## Oxidized phospholipids in human MDA-MB-231 cells after 2 h of 1 µM RSL3

MDA-MB-231 triple-negative breast cancer cells were treated with 1 µM RSL3 or DMSO vehicle for 2 h, and oxidized PC, PE and PI species bearing arachidonoyl or adrenoyl chains were measured by targeted LC-MS/MS. RSL3 inhibits glutathione peroxidase 4, which normally reduces membrane phospholipid hydroperoxides, so its loss causes lipid peroxides to build up and triggers ferroptosis.

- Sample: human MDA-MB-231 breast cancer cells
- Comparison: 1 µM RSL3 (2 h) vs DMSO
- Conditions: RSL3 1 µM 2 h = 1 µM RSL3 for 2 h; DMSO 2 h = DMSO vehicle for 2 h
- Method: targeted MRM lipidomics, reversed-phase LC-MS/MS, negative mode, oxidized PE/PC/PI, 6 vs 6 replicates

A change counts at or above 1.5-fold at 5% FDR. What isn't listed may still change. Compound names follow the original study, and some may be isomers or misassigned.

Of 38 compounds tested, 30 were higher and none lower in “RSL3 1 µM 2 h” than in “DMSO 2 h”.

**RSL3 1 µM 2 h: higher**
- PE 18:0/22:4;O3 (tentative) [17-fold, 6/6 agree]
- PE 16:0/20:4;O3 [16-fold, 3/3 agree]
- PI 18:0/20:4;O3 [11-fold, 3/3 agree]
- PI 18:0/22:4;O3 (tentative) [10-fold, 3/3 agree]
- PE 18:0/20:4;O3 [8.6-fold, 6/6 agree]
- PE 16:0/22:4;O3 (tentative) [6.7-fold, 3/3 agree]
- PE 18:1/20:4;O3 [6.4-fold, 6/6 agree]
- PI 18:1/20:4;O2 [5.9-fold, 3/3 agree]
- PI 18:0/20:4;O2 [4.2-fold, 3/3 agree]
- PI 18:1/20:4;O3 [4.2-fold, 3/3 agree]
- PE 16:0/20:4;O [3.9-fold, 6/6 agree]
- PI 16:0/20:4;O [3.6-fold, 3/3 agree]
- PI 18:1/20:4;O [3.4-fold, 3/3 agree]
- PE 18:0/22:4;O2 (tentative) [3.2-fold, 6/6 agree]
- PC 18:1/20:4;O3 [3.1-fold, 5/6 agree]
- PI 18:0/20:4;O [3-fold, 3/3 agree]
- PC 16:0/20:4;O3 [2.9-fold, 5/6 agree]
- PE 16:0/22:4;O [2.8-fold, 6/6 agree]
- PC 18:0/20:4;O3 [2.6-fold, 5/6 agree]
- PI 18:0/22:4;O [2.6-fold, 3/3 agree]
- PE 18:1/20:4;O [2.5-fold, 6/6 agree]
- PE 18:1/20:4;O2 [2.5-fold, 6/6 agree]
- PI 18:0/22:4;O2 (tentative) [2.5-fold, 3/3 agree]
- PE 18:0/20:4;O2 [2.3-fold, 6/6 agree]
- PE 18:0/20:4;O [2.1-fold, 6/6 agree]
- PE 16:0/22:4;O2 (tentative) [2-fold, 3/3 agree]
- PC 18:0/20:4;O [1.8-fold, 6/6 agree]
- PC 18:1/20:4;O [1.7-fold, 6/6 agree]
- PC 18:1/20:4;O2 [1.6-fold, 5/6 agree]
- PC 16:0/20:4;O [1.6-fold, 6/6 agree]

The largest increases are in triply oxygenated PE and PI species carrying arachidonoyl or adrenoyl chains, such as PE 18:0/22:4;O3 and PE 16:0/20:4;O3. Oxidized PC species rise more modestly, by about 3-fold or less, in line with PE being a preferred substrate of ferroptotic peroxidation.